SERCA – Calcium-transporting ATPase sarcoplasmic/endoplasmic reticulum type in Drosophila melanogaster

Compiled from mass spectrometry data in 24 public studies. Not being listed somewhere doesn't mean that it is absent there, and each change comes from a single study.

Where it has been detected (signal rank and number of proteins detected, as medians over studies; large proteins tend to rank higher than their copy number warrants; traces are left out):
whole body — rank 8 of 2500 (4 studies, 6 to 28)
head — rank 16 of 4600 (4 studies, 5 to 120)
flight muscle — rank 22 of 2200 (1 study)
prepupa — rank 55 of 6900 (1 study)
larva — rank 52 of 5100 (2 studies, 43 to 62)
S2R+ cells — rank 75 of 4200 (1 study)
trachea — rank 58 of 700 (1 study)
midgut — rank 160 of 1400 (3 studies, 83 to 250)
embryo — rank 200 of 1600 (1 study)
testis — rank 480 of 5700 (1 study)

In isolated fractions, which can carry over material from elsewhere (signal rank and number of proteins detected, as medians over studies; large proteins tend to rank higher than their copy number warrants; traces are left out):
S2 cells, lipid droplets — rank 23 of 4100 (1 study)
L2-4 cells, membranes — rank 150 of 3900 (1 study)
L2-4 cells, final pellet — rank 200 of 3300 (1 study)
L2-4 cells, soluble nuclear extract — rank 230 of 3800 (1 study)
Kc167 cells, nucleus — rank 230 of 3600 (1 study)
ovarian somatic cells, chromatin — rank 110 of 690 (1 study)
brain, mitochondria — rank 200 of 2000 (1 study)
L2-4 cells, chromatin — rank 380 of 3400 (1 study)
L2-4 cells, cytoplasm — rank 560 of 3300 (1 study)

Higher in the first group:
salm knockdown vs wild type, in indirect flight muscles of adult Drosophila melanogaster: 3.2x (n=2)

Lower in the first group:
RNase A treatment vs untreated, both with nuclear stabilization, in nuclear matrix isolated from nuclei of Drosophila melanogaster embryos: 3.9x (n=2)

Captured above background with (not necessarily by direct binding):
Golgi Mgat2-TurboID vs cytosolic V5-TurboID labeling, in NeutrAvidin pull-downs of biotinylated proteins from fat body of Drosophila melanogaster larvae 6 h after wing imaginal disc ablation: 2.5x (n=3)
Golgi Mgat2-TurboID vs cytosolic V5-TurboID labeling, in NeutrAvidin pull-downs of biotinylated proteins from fat body of Drosophila melanogaster larvae 0 h after wing imaginal disc ablation: 2.1x (n=3)
Golgi Mgat2-TurboID vs lacZ without TurboID, in NeutrAvidin pull-downs of biotinylated proteins from fat body of non-ablated Drosophila melanogaster larvae, sampled at the 6 h time point: 2x (n=3)

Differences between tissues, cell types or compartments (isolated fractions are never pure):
jump muscle vs flight muscle, in Drosophila melanogaster: 5x higher (n=2)